Small molecules in untreated mouse NIH 3T3 fibroblasts, negative-mode LC-MS

Cultured NIH 3T3 mouse embryonic fibroblasts were washed with water and snap-frozen in the dish, and their extracts were profiled by reversed-phase liquid chromatography and mass spectrometry in negative ion mode. These untreated cells were the baseline for a study of the antibiotic ceftriaxone.

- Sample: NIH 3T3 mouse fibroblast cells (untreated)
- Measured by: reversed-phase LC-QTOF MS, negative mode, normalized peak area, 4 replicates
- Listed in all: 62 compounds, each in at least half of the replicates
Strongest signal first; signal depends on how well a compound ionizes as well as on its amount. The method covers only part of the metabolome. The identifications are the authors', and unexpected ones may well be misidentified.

Glutathione disulfide; Glutamic acid; Isoleucine; Leucine; 4-Methyl-2-oxopentanoic acid; 3-Methyl-2-oxopentanoic acid; Tyrosine; cis-Vaccenic acid.
Succinic acid; Glucose 6-phosphate; Stearic acid; IMP; Palmitic acid; trans-Aconitic acid; LPE 18:0; Palmitoleic acid.
UMP: detected in 3 of 4; Fumaric acid; Inosine; 3-(4-Hydroxyphenyl)lactic acid; N-Acetylalanine; Linoleic acid: detected in 3 of 4; N-Acetylneuraminic acid; Aspartic acid: detected in 3 of 4.
FAD; ADP-glucose; Heptadecanoic acid; N-Acetylmethionine; GMP: detected in 3 of 4; GDP-mannose; Uridine; Xanthine.
Docosahexaenoic acid; Glycerophosphocholine; Pyruvic acid; 5-Aminopentanoic acid; Valine; Glycerol 2-phosphate: detected in 3 of 4; Orotic acid; Deoxyuridine.
Erucic acid; 2-Hydroxy-3-methylbutyric acid; Retinoic acid; Sebacic acid; Adenosine: detected in 3 of 4; N-Acetylphenylalanine; ADP-ribose; Glucuronic acid.
Lignoceric acid; Hexacosanoic acid; Glutaric acid; Purine: detected in 2 of 4; MG 18:1; Pimelic acid: detected in 3 of 4; Behenic acid; Lysine.
TMP: detected in 3 of 4; Lauric acid; 4-Hydroxybenzoic acid: detected in 3 of 4; Xanthosine 5'-phosphate; 3-Hydroxybenzoic acid; Dihydroorotic acid: detected in 2 of 4.

Oxidized glutathione, glutamate, isoleucine, leucine and their keto acids lead the list, alongside several saturated and monounsaturated fatty acids. Peak areas depend heavily on how well each compound ionizes, so ranks between different molecules are only a rough guide to amount.